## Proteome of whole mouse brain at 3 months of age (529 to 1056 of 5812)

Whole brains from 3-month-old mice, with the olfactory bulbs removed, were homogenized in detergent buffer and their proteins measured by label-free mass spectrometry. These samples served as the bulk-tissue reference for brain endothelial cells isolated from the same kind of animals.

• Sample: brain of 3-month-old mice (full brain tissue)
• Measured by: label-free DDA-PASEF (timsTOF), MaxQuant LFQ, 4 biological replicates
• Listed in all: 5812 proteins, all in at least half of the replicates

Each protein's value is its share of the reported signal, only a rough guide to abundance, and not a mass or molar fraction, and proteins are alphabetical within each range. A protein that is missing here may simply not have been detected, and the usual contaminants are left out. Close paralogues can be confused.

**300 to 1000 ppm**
• Acaa2 3-ketoacyl-CoA thiolase, mitochondrial
• Ace Angiotensin-converting enzyme
• Acsl6 Long-chain-fatty-acid--CoA ligase 6
• Actr1a Alpha-centractin
• Adh5 Alcohol dehydrogenase class-3
• Ahcyl2 Putative adenosylhomocysteinase 3
• Ak4 Adenylate kinase 4, mitochondrial
• Akr1b1 Aldo-keto reductase family 1 member B1
• Aldh1l1 Cytosolic 10-formyltetrahydrofolate dehydrogenase
• Arpc2 Actin-related protein 2/3 complex subunit 2
• Asrgl1 Isoaspartyl peptidase/L-asparaginase
• Atl1 Atlastin-1
• Atp6v1c1 V-type proton ATPase subunit C 1
• Atp6v1g1 V-type proton ATPase subunit G 1
• Auh Methylglutaconyl-CoA hydratase, mitochondrial
• Bsn Protein bassoon
• Camk2d Calcium/calmodulin-dependent protein kinase type II subunit delta
• Ccny Cyclin-Y
• Cct3 T-complex protein 1 subunit gamma
• Cd9 CD9 antigen
• Coro1a Coronin-1A
• Cryab Alpha-crystallin B chain
• Cspg5 Chondroitin sulfate proteoglycan 5
• Ctsb Cathepsin B
• Cul1 Cullin-1
• Dbnl Drebrin-like protein
• Dlg1 Disks large homolog 1
• Dmxl2 DmX-like protein 2
• Dnajc5 DnaJ homolog subfamily C member 5
• Dnm3 Dynamin-3
• Dpp6 A-type potassium channel modulatory protein DPP6
• Dusp3 Dual specificity protein phosphatase 3
• Dync1li1 Cytoplasmic dynein 1 light intermediate chain 1
• Efhd2 EF-hand domain-containing protein D2
• Elob Elongin-B
• Etfb Electron transfer flavoprotein subunit beta
• Fabp3 Fatty acid-binding protein, heart
• Gmfb Glia maturation factor beta
• Gnas Guanine nucleotide-binding protein G(s) subunit alpha isoforms XLas
• Gnb5 Guanine nucleotide-binding protein subunit beta-5
• Gng12 Guanine nucleotide-binding protein G(I)/G(S)/G(O) subunit gamma-12
• Grhpr Glyoxylate reductase/hydroxypyruvate reductase
• Gsk3b Glycogen synthase kinase-3 beta
• Hacd3 Very-long-chain (3R)-3-hydroxyacyl-CoA dehydratase 3
• Hadh Hydroxyacyl-coenzyme A dehydrogenase, mitochondrial
• Hepacam Hepatic and glial cell adhesion molecule
• Hpcal1 Hippocalcin-like protein 1
• Hsp90b1 Endoplasmin
• Iars2 Isoleucine--tRNA ligase, mitochondrial
• Itpr1 Inositol 1,4,5-trisphosphate-gated calcium channel ITPR1
• Kpnb1 Importin subunit beta-1
• Letm1 Mitochondrial proton/calcium exchanger protein
• Maoa Amine oxidase [flavin-containing] A
• Map1lc3b Microtubule-associated protein 1 light chain 3 beta
• Mpc2 Mitochondrial pyruvate carrier 2
• Mtdh Protein LYRIC
• Mtnd4 NADH-ubiquinone oxidoreductase chain 4
• Myh14 Myosin-14
• Nap1l1 Nucleosome assembly protein 1-like 1
• Napa Alpha-soluble NSF attachment protein
• Ndrg1 Protein NDRG1
• Ndrg4 Protein NDRG4
• Ndufa11 NADH dehydrogenase [ubiquinone] 1 alpha subcomplex subunit 11
• Ndufb1 NADH dehydrogenase [ubiquinone] 1 beta subcomplex subunit 1
• Ndufb7 NADH dehydrogenase [ubiquinone] 1 beta subcomplex subunit 7
• Ndufs6 NADH dehydrogenase [ubiquinone] iron-sulfur protein 6, mitochondrial
• Nrp1 Neuropilin-1
• Ntm Neurotrimin
• Nutf2 Nuclear transport factor 2
• Ogdhl 2-oxoglutarate dehydrogenase-like, mitochondrial
• Opa1 Dynamin-like GTPase OPA1, mitochondrial
• Pc Pyruvate carboxylase, mitochondrial
• Pcbp1 Poly(rC)-binding protein 1
• Pcbp2 Poly(rC)-binding protein 2
• Phgdh D-3-phosphoglycerate dehydrogenase
• Phyhip Phytanoyl-CoA hydroxylase-interacting protein
• Phyhipl Phytanoyl-CoA hydroxylase-interacting protein-like
• Pi4ka Phosphatidylinositol 4-kinase alpha
• Pip4k2b Phosphatidylinositol 5-phosphate 4-kinase type-2 beta
• Pitpna Phosphatidylinositol transfer protein alpha isoform
• Plbd2 Putative phospholipase B-like 2
• Plcb1 1-phosphatidylinositol 4,5-bisphosphate phosphodiesterase beta-1
• Ppa1 Inorganic pyrophosphatase
• Ppid Peptidyl-prolyl cis-trans isomerase D
• Ppp2r2a Serine/threonine-protein phosphatase 2A 55 kDa regulatory subunit B alpha isoform
• Ppp5c Serine/threonine-protein phosphatase 5
• Prex1 Phosphatidylinositol 3,4,5-trisphosphate-dependent Rac exchanger 1 protein
• Psat1 Phosphoserine aminotransferase
• Psmb5 Proteasome subunit beta type-5
• Psmc6 26S proteasome regulatory subunit 10B
• Ptgds Prostaglandin-H2 D-isomerase
• Ptpa Serine/threonine-protein phosphatase 2A activator
• Pygm Glycogen phosphorylase, muscle form
• Rab3c Ras-related protein Rab-3C
• Rap1a Ras-related protein Rap-1A
• Rcn2 Reticulocalbin-2
• Rogdi Protein rogdi homolog
• Rpl3 Large ribosomal subunit protein uL3
• Rplp2 Large ribosomal subunit protein P2
• Rps6 Small ribosomal subunit protein eS6
• Rps7 Small ribosomal subunit protein eS7
• Sacs Sacsin
• Sfxn1 Sideroflexin-1
• Sgip1 SH3-containing GRB2-like protein 3-interacting protein 1
• Sh3bgrl3 SH3 domain-binding glutamic acid-rich-like protein 3
• Skp1 S-phase kinase-associated protein 1
• Slc32a1 Vesicular inhibitory amino acid transporter
• Sord Sorbitol dehydrogenase
• Spr Sepiapterin reductase
• Syt2 Synaptotagmin-2
• Taldo1 Transaldolase
• Tmod2 Tropomodulin-2
• Tomm70 Mitochondrial import receptor subunit TOM70
• Ttyh1 Protein tweety homolog 1
• U2surp U2 snRNP-associated SURP motif-containing protein
• Ubl7 Ubiquitin-like protein 7
• Unc13a Protein unc-13 homolog A
• Vapb Vesicle-associated membrane protein-associated protein B
• Vps35 Vacuolar protein sorting-associated protein 35

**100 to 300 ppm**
• Aars1 Alanine--tRNA ligase, cytoplasmic
• Abhd12 Lysophosphatidylserine lipase ABHD12
• Abi1 Abl interactor 1
• Abr Active breakpoint cluster region-related protein
• Acadl Long-chain specific acyl-CoA dehydrogenase, mitochondrial
• Acp1 Low molecular weight phosphotyrosine protein phosphatase
• Acsbg1 Long-chain-fatty-acid--CoA ligase ACSBG1
• Actbl2 Beta-actin-like protein 2
• Actn4 Alpha-actinin-4
• Actr10 Actin-related protein 10
• Actr3b Actin-related protein 3B
• Acyp1 Acylphosphatase-1
• Adam22 Disintegrin and metalloproteinase domain-containing protein 22
• Adap1 ArfGAP with dual PH domains 1
• Add2 Beta-adducin
• Add3 Gamma-adducin
• Adk Adenosine kinase
• Adss2 Adenylosuccinate synthetase isozyme 2
• Ahcy Adenosylhomocysteinase
• Ahsa1 Activator of 90 kDa heat shock protein ATPase homolog 1
• Ak3 GTP:AMP phosphotransferase AK3, mitochondrial
• Akap11 A kinase anchor protein 11
• Akap12 A-kinase anchor protein 12
• Akap5 A-kinase anchor protein 5
• Akr7a2 Aflatoxin B1 aldehyde reductase member 2
• Alb Albumin
• Alcam CD166 antigen
• Anln Anillin
• Anxa7 Annexin A7
• Ap1g1 AP-1 complex subunit gamma-1
• Ap3b2 AP-3 complex subunit beta-2
• Ap3s1 AP-3 complex subunit sigma-1
• Apoe Apolipoprotein E
• Arf5 ADP-ribosylation factor 5
• Arfip1 Arfaptin-1
• Arl6ip5 PRA1 family protein 3
• Arl8a ADP-ribosylation factor-like protein 8A
• Arl8b ADP-ribosylation factor-like protein 8B
• Armc1 Armadillo repeat-containing protein 1
• Arpc5l Actin-related protein 2/3 complex subunit 5-like protein
• Atcay Caytaxin
• Atic Bifunctional purine biosynthesis protein ATIC
• Atox1 Copper transport protein ATOX1
• Atp2b4 Plasma membrane calcium-transporting ATPase 4
• Atp5if1 ATPase inhibitor, mitochondrial
• Atp6v1f V-type proton ATPase subunit F
• Atp8a1 Phospholipid-transporting ATPase IA
• Bcat1 Branched-chain-amino-acid aminotransferase, cytosolic
• Blmh Bleomycin hydrolase
• Bri3bp BRI3-binding protein
• Btf3l4 Transcription factor BTF3 homolog 4
• C3 Complement C3
• Cadm4 Cell adhesion molecule 4
• Camk4 Calcium/calmodulin-dependent protein kinase type IV
• Capn2 Calpain-2 catalytic subunit
• Cask Peripheral plasma membrane protein CASK
• Cct2 T-complex protein 1 subunit beta
• Cct8 T-complex protein 1 subunit theta
• Cdc37 Hsp90 co-chaperone Cdc37
• Cdh2 Cadherin-2
• Cend1 Cell cycle exit and neuronal differentiation protein 1
• Chchd3 MICOS complex subunit Mic19
• Clic4 Chloride intracellular channel protein 4
• Clint1 Clathrin interactor 1
• Cmpk1 UMP-CMP kinase
• Cndp2 Cytosolic non-specific dipeptidase
• Cntnap1 Contactin-associated protein 1
• Comtd1 Catechol O-methyltransferase domain-containing protein 1
• Copg2 Coatomer subunit gamma-2
• Cops2 COP9 signalosome complex subunit 2
• Cops3 COP9 signalosome complex subunit 3
• Cops4 COP9 signalosome complex subunit 4
• Cops7a COP9 signalosome complex subunit 7a
• Coro1b Coronin-1B
• Coro1c Coronin-1C
• Coro2b Coronin-2B
• Cox7a2 Cytochrome c oxidase subunit 7A2, mitochondrial
• Cpne6 Copine-6
• Crk Adapter molecule crk
• Csmd2 CUB and Sushi multiple domains 2
• Csnk2a1 Casein kinase II subunit alpha
• Cst3 Cystatin-C
• Ctnnb1 Catenin beta-1
• Cttn Src substrate cortactin
• Cul3 Cullin-3
• Cuta Protein CutA
• Cyb5r3 NADH-cytochrome b5 reductase 3
• Cyfip2 Cytoplasmic FMR1-interacting protein 2
• Cyria CYFIP-related Rac1 interactor A
• Dars1 Aspartate--tRNA ligase, cytoplasmic
• Dazap1 DAZ-associated protein 1
• Dclk1 Serine/threonine-protein kinase DCLK1
• Dctn1 Dynactin subunit 1
• Ddah2 Putative hydrolase DDAH2
• Ddb1 DNA damage-binding protein 1
• Ddx1 ATP-dependent RNA helicase DDX1
• Ddx39b Spliceosome RNA helicase Ddx39b
• Ddx5 Probable ATP-dependent RNA helicase DDX5
• Decr1 2,4-dienoyl-CoA reductase [(3E)-enoyl-CoA-producing], mitochondrial
• Diras2 GTP-binding protein Di-Ras2
• Dis3l2 DIS3-like exonuclease 2
• Dlg2 Disks large homolog 2
• Dnaja2 DnaJ homolog subfamily A member 2
• Dnaja4 DnaJ homolog subfamily A member 4
• Dnajc6 Auxilin
• Dnm2 Dynamin-2
• Dync1i1 Cytoplasmic dynein 1 intermediate chain 1
• Dynlrb1 Dynein light chain roadblock-type 1
• Eci1 Enoyl-CoA delta isomerase 1, mitochondrial
• Eef1d Elongation factor 1-delta
• Ehd3 EH domain-containing protein 3
• Eif4a2 Eukaryotic initiation factor 4A-II
• Eif4b Eukaryotic translation initiation factor 4B
• Eif5a Eukaryotic translation initiation factor 5A-1
• Enoph1 Enolase-phosphatase E1
• Epb41l2 Band 4.1-like protein 2
• Eps15l1 Epidermal growth factor receptor substrate 15-like 1
• Erh Enhancer of rudimentary homolog
• Ermn Ermin
• Etfdh Electron transfer flavoprotein-ubiquinone oxidoreductase, mitochondrial
• Ewsr1 RNA-binding protein EWS
• Ezr Ezrin
• Fbxo2 F-box only protein 2
• Fbxo42 F-box only protein 42
• Flot1 Flotillin-1
• Fundc2 FUN14 domain-containing protein 2
• Fus RNA-binding protein FUS
• Ganab Neutral alpha-glucosidase AB
• Gcsh Glycine cleavage system H protein, mitochondrial
• Gdap1l1 Ganglioside-induced differentiation-associated protein 1-like 1
• Get3 ATPase GET3
• Glod4 Glyoxalase domain-containing protein 4
• Glrx5 Glutaredoxin-related protein 5, mitochondrial
• Gna11 Guanine nucleotide-binding protein subunit alpha-11
• Gnaz Guanine nucleotide-binding protein G(z) subunit alpha
• Gng13 Guanine nucleotide-binding protein G(I)/G(S)/G(O) subunit gamma-13
• Gpr158 Metabotropic glycine receptor
• Gria2 Glutamate receptor 2
• Gsk3a Glycogen synthase kinase-3 alpha
• H1-4 Histone H1.4
• Hadhb Trifunctional enzyme subunit beta, mitochondrial
• Hdgf Hepatoma-derived growth factor
• Helz2 3'-5' exoribonuclease HELZ2
• Hibadh 3-hydroxyisobutyrate dehydrogenase, mitochondrial
• Hint2 Adenosine 5'-monophosphoramidase HINT2
• Hnrnpa1 Heterogeneous nuclear ribonucleoprotein A1
• Hnrnpab Heterogeneous nuclear ribonucleoprotein A/B
• Hnrnpl Heterogeneous nuclear ribonucleoprotein L
• Hnrnpm Heterogeneous nuclear ribonucleoprotein M
• Hnrnpul1 Heterogeneous nuclear ribonucleoprotein U-like protein 1
• Hpca Neuron-specific calcium-binding protein hippocalcin
• Hpcal4 Hippocalcin-like protein 4
• Hprt1 Hypoxanthine-guanine phosphoribosyltransferase
• Hsd17b12 Very-long-chain 3-oxoacyl-CoA reductase
• Hspa2 Heat shock-related 70 kDa protein 2
• Huwe1 E3 ubiquitin-protein ligase HUWE1
• Idh1 Isocitrate dehydrogenase [NADP] cytoplasmic
• Idh2 Isocitrate dehydrogenase [NADP], mitochondrial
• Impa1 Inositol monophosphatase 1
• Isoc2a Isochorismatase domain-containing protein 2A
• Itpa Inosine triphosphate pyrophosphatase
• Ivd Isovaleryl-CoA dehydrogenase, mitochondrial
• Kgd4 Alpha-ketoglutarate dehydrogenase component 4
• Khsrp Far upstream element-binding protein 2
• Kiaa0513 Uncharacterized protein KIAA0513
• Kif1a Kinesin-like protein KIF1A
• Kif21a Kinesin-like protein KIF21A
• Kif5c Kinesin heavy chain isoform 5C
• Lamp1 Lysosome-associated membrane glycoprotein 1
• Lancl1 Glutathione S-transferase LANCL1
• Lancl2 LanC-like protein 2
• Lap3 Cytosol aminopeptidase
• Lasp1 LIM and SH3 domain protein 1
• Lgals1 Galectin-1
• Lgi4 Leucine-rich repeat LGI family member 4
• Lonp1 Lon protease homolog, mitochondrial
• Lta4h Leukotriene A-4 hydrolase
• Lypla2 Acyl-protein thioesterase 2
• Magi1 Membrane-associated guanylate kinase, WW and PDZ domain-containing protein 1
• Maob Amine oxidase [flavin-containing] B
• Map2k1 Dual specificity mitogen-activated protein kinase kinase 1
• Map2k4 Dual specificity mitogen-activated protein kinase kinase 4
• Mapk3 Mitogen-activated protein kinase 3
• Mapre2 Microtubule-associated protein RP/EB family member 2
• Me1 NADP-dependent malic enzyme
• Me3 NADP-dependent malic enzyme, mitochondrial
• Micos10 MICOS complex subunit Mic10
• Micos13 MICOS complex subunit MIC13
• Mras Ras-related protein M-Ras
• Mtatp8 ATP synthase F(0) complex subunit 8
• Mtch2 Mitochondrial carrier homolog 2
• Mtcl1 Microtubule cross-linking factor 1
• Mtnd1 NADH-ubiquinone oxidoreductase chain 1
• Mtx2 Metaxin-2
• Myh10 Myosin-10
• Myo18a Unconventional myosin-XVIIIa
• Nap1l4 Nucleosome assembly protein 1-like 4
• Nars1 Asparagine--tRNA ligase, cytoplasmic
• Ncald Neurocalcin-delta
• Ncam2 Neural cell adhesion molecule 2
• Ncan Neurocan core protein
• Nceh1 Neutral cholesterol ester hydrolase 1
• Nckap1 Nck-associated protein 1
• Ncl Nucleolin
• Ndrg3 Protein NDRG3
• Ndufab1 Acyl carrier protein, mitochondrial
• Ndufb11 NADH dehydrogenase [ubiquinone] 1 beta subcomplex subunit 11, mitochondrial
• Ndufb2 NADH dehydrogenase [ubiquinone] 1 beta subcomplex subunit 2, mitochondrial
• Ndufb3 NADH dehydrogenase [ubiquinone] 1 beta subcomplex subunit 3
• Ndufb5 NADH dehydrogenase [ubiquinone] 1 beta subcomplex subunit 5, mitochondrial
• Ndufc2 NADH dehydrogenase [ubiquinone] 1 subunit C2
• Ndufv3 NADH dehydrogenase [ubiquinone] flavoprotein 3, mitochondrial
• Necap1 Adaptin ear-binding coat-associated protein 1
• Nedd8 Ubiquitin-like protein NEDD8
• Nf1 Neurofibromin
• Nherf1 Na(+)/H(+) exchange regulatory cofactor NHE-RF1
• Nono Non-POU domain-containing octamer-binding protein
• Nos1 Nitric oxide synthase 1
• Nptx1 Neuronal pentraxin-1
• Ntrk2 BDNF/NT-3 growth factors receptor
• Nudt9 ADP-ribose pyrophosphatase, mitochondrial
• Ola1 Obg-like ATPase 1
• Opalin Opalin
• Oplah 5-oxoprolinase
• Osbpl1a Oxysterol-binding protein-related protein 1
• P4hb Protein disulfide-isomerase
• Pak1 Serine/threonine-protein kinase PAK 1
• Pak3 Serine/threonine-protein kinase PAK 3
• Pdcd6ip Programmed cell death 6-interacting protein
• Pde1b Dual specificity calcium/calmodulin-dependent 3',5'-cyclic nucleotide phosphodiesterase 1B
• Pde2a cGMP-dependent 3',5'-cyclic phosphodiesterase
• Pdia6 Protein disulfide-isomerase A6
• Penk Proenkephalin-A
• Pex5l PEX5-related protein
• Pgd 6-phosphogluconate dehydrogenase, decarboxylating
• Pgm2l1 Glucose 1,6-bisphosphate synthase
• Pgp Glycerol-3-phosphate phosphatase
• Phf24 PHD finger protein 24
• Phpt1 14 kDa phosphohistidine phosphatase
• Picalm Phosphatidylinositol-binding clathrin assembly protein
• Pin1 Peptidyl-prolyl cis-trans isomerase NIMA-interacting 1
• Pip4k2a Phosphatidylinositol 5-phosphate 4-kinase type-2 alpha
• Pitpnc1 Cytoplasmic phosphatidylinositol transfer protein 1
• Pitrm1 Presequence protease, mitochondrial
• Plcl1 Inactive phospholipase C-like protein 1
• Plppr3 Phospholipid phosphatase-related protein type 3
• Ppa2 Inorganic pyrophosphatase 2, mitochondrial
• Ppm1e Protein phosphatase 1E
• Ppme1 Protein phosphatase methylesterase 1
• Ppp1cb Serine/threonine-protein phosphatase PP1-beta catalytic subunit
• Ppp1r7 Protein phosphatase 1 regulatory subunit 7
• Ppp1r9b Neurabin-2
• Ppt1 Palmitoyl-protein thioesterase 1
• Prdx4 Peroxiredoxin-4
• Prep Prolyl endopeptidase
• Prepl Prolyl endopeptidase-like
• Prkaca cAMP-dependent protein kinase catalytic subunit alpha
• Prkar1a cAMP-dependent protein kinase type I-alpha regulatory subunit
• Prkar2a cAMP-dependent protein kinase type II-alpha regulatory subunit
• Prkcb Protein kinase C beta type
• Prkce Protein kinase C epsilon type
• Prnp Major prion protein
• Psma1 Proteasome subunit alpha type-1
• Psma3 Proteasome subunit alpha type-3
• Psma4 Proteasome subunit alpha type-4
• Psma5 Proteasome subunit alpha type-5
• Psma6 Proteasome subunit alpha type-6
• Psma7 Proteasome subunit alpha type-7
• Psmb2 Proteasome subunit beta type-2
• Psmb3 Proteasome subunit beta type-3
• Psmb6 Proteasome subunit beta type-6
• Psmb7 Proteasome subunit beta type-7
• Psmc2 26S proteasome regulatory subunit 7
• Psmc3 26S proteasome regulatory subunit 6A
• Psmc4 26S proteasome regulatory subunit 6B
• Psmc5 26S proteasome regulatory subunit 8
• Psmd1 26S proteasome non-ATPase regulatory subunit 1
• Psmd4 26S proteasome non-ATPase regulatory subunit 4
• Ptprd Receptor-type tyrosine-protein phosphatase delta
• Purb Transcriptional regulator protein Pur-beta
• Rab18 Ras-related protein Rab-18
• Rab21 Ras-related protein Rab-21
• Rab35 Ras-related protein Rab-35
• Rab3b Ras-related protein Rab-3B
• Rab5a Ras-related protein Rab-5A
• Rab5c Ras-related protein Rab-5C
• Rab6a Ras-related protein Rab-6A
• Rab6b Ras-related protein Rab-6B
• Rack1 Small ribosomal subunit protein RACK1
• Rala Ras-related protein Ral-A
• Ranbp1 Ran-specific GTPase-activating protein
• Rap1b Ras-related protein Rap-1b
• Rap2c Ras-related protein Rap-2c
• Rapgef2 Rap guanine nucleotide exchange factor 2
• Rbx1 E3 ubiquitin-protein ligase RBX1
• Rhog Rho-related GTP-binding protein RhoG
• Rmdn3 Regulator of microtubule dynamics protein 3
• Rnh1 Ribonuclease inhibitor
• Rph3a Rabphilin-3A
• Rpl10/Rpl10l Large ribosomal subunit protein uL16
• Rpl10a Large ribosomal subunit protein uL1
• Rpl11 Large ribosomal subunit protein uL5
• Rpl12 Large ribosomal subunit protein uL11
• Rpl13 Large ribosomal subunit protein eL13
• Rpl15 Large ribosomal subunit protein eL15
• Rpl18 Large ribosomal subunit protein eL18
• Rpl23a Large ribosomal subunit protein uL23
• Rpl24 Large ribosomal subunit protein eL24
• Rpl27a Large ribosomal subunit protein uL15
• Rpl31 Large ribosomal subunit protein eL31
• Rpl35 Large ribosomal subunit protein uL29
• Rpl4 Large ribosomal subunit protein uL4
• Rpl5 Large ribosomal subunit protein uL18
• Rpl7 Large ribosomal subunit protein uL30
• Rpl7a Large ribosomal subunit protein eL8
• Rpl8 Large ribosomal subunit protein uL2
• Rps10 Small ribosomal subunit protein eS10
• Rps11 Small ribosomal subunit protein uS17
• Rps12 Small ribosomal subunit protein eS12
• Rps13 Small ribosomal subunit protein uS15
• Rps14 Small ribosomal subunit protein uS11
• Rps15 Small ribosomal subunit protein uS19
• Rps15a Small ribosomal subunit protein uS8
• Rps16 Small ribosomal subunit protein uS9
• Rps18 Small ribosomal subunit protein uS13
• Rps19 Small ribosomal subunit protein eS19
• Rps2 Small ribosomal subunit protein uS5
• Rps21 Small ribosomal subunit protein eS21
• Rps24 Small ribosomal subunit protein eS24
• Rps3 Small ribosomal subunit protein uS3
• Rps3a Small ribosomal subunit protein eS1
• Rps4x Small ribosomal subunit protein eS4
• Rps5 Small ribosomal subunit protein uS7
• Rps8 Small ribosomal subunit protein eS8
• Rufy3 Protein RUFY3
• Sacm1l Phosphatidylinositol-3-phosphatase SAC1
• Samm50 Sorting and assembly machinery component 50 homolog
• Sars1 Serine--tRNA ligase, cytoplasmic
• Sbf1 Myotubularin-related protein 5
• Scamp1 Secretory carrier-associated membrane protein 1
• Sccpdh Saccharopine dehydrogenase-like oxidoreductase
• Sdhc Succinate dehydrogenase cytochrome b560 subunit, mitochondrial
• Sec14l2 SEC14-like protein 2
• Sec22b Vesicle-trafficking protein SEC22b
• Septin2 Septin-2
• Septin4 Septin-4
• Septin9 Septin-9
• Set Protein SET
• Setd7 Histone-lysine N-methyltransferase SETD7
• Sfpq Splicing factor, proline- and glutamine-rich
• Sh3bgrl2 SH3 domain-binding glutamic acid-rich-like protein 2
• Sh3glb2 Endophilin-B2
• Slc16a1 Monocarboxylate transporter 1
• Slc1a4 Neutral amino acid transporter A
• Slc24a2 Sodium/potassium/calcium exchanger 2
• Slc2a1 Solute carrier family 2, facilitated glucose transporter member 1
• Slc38a3 Sodium-coupled neutral amino acid transporter 3
• Slc4a10 Sodium-driven chloride bicarbonate exchanger
• Snap47 Synaptosomal-associated protein 47
• Sncg Gamma-synuclein
• Snph Syntaphilin
• Spart Spartin
• Specc1 Cytospin-B
• Srr Serine racemase
• St13 Hsc70-interacting protein
• Stk11 Serine/threonine-protein kinase STK11
• Strap Serine-threonine kinase receptor-associated protein
• Stx12 Syntaxin-12
• Synpo Synaptopodin
• Tardbp TAR DNA-binding protein 43
• Tbca Tubulin-specific chaperone A
• Tbcb Tubulin-folding cofactor B
• Tecr Very-long-chain enoyl-CoA reductase
• Timm10 Mitochondrial import inner membrane translocase subunit Tim10
• Timm13 Mitochondrial import inner membrane translocase subunit Tim13
• Timm9 Mitochondrial import inner membrane translocase subunit Tim9
• Tmem65 Transmembrane protein 65
• Tmpo Lamina-associated polypeptide 2, isoforms alpha/zeta
• Tollip Toll-interacting protein
• Tom1l2 TOM1-like protein 2
• Tomm22 Mitochondrial import receptor subunit TOM22 homolog
• Tomm40 Mitochondrial import receptor subunit TOM40 homolog
• Tpm3 Tropomyosin alpha-3 chain
• Tprg1l Tumor protein p63-regulated gene 1-like protein
• Trim28 Transcription intermediary factor 1-beta
• Trio Triple functional domain protein
• Tst Thiosulfate sulfurtransferase
• Twf1 Twinfilin-1
• Twf2 Twinfilin-2
• Txnl1 Thioredoxin-like protein 1
• Ube2m NEDD8-conjugating enzyme Ubc12
• Ube2v1 Ubiquitin-conjugating enzyme E2 variant 1
• Ube2v2 Ubiquitin-conjugating enzyme E2 variant 2
• Ubqln2 Ubiquilin-2
• Ubr3 E3 ubiquitin-protein ligase UBR3
• Uchl3/Uchl4 Ubiquitin carboxyl-terminal hydrolase isozyme L3
• Unk RING finger protein unkempt homolog
• Usp14 Ubiquitin carboxyl-terminal hydrolase 14
• Usp15 Ubiquitin carboxyl-terminal hydrolase 15
• Vamp1 Vesicle-associated membrane protein 1
• Vat1 Synaptic vesicle membrane protein VAT-1 homolog
• Vps29 Vacuolar protein sorting-associated protein 29
• Vps35l VPS35 endosomal protein-sorting factor-like
• Vta1 Vacuolar protein sorting-associated protein VTA1 homolog
• Wars1 Tryptophan--tRNA ligase, cytoplasmic
• Wasf1 Actin-binding protein WASF1
• Wdr7 WD repeat-containing protein 7
• Xpo7 Exportin-7
• Yars1 Tyrosine--tRNA ligase, cytoplasmic